## Gallus gallus COX17 COX17, cytochrome c oxidase copper chaperone [F1NPL9]

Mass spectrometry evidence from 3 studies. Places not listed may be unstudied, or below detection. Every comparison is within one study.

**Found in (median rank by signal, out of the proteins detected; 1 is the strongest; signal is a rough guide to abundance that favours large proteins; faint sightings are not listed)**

- liver: no. 2400 of 5300 (1 study)
- bursa of Fabricius (Gallus gallus with Reticuloendotheliosis virus): no. 3500 of 5600 (1 study)

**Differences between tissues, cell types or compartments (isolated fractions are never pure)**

- migrasomes (trypsin) vs cell body, in Gallus gallus embryo cells: 1.8× higher (n=2)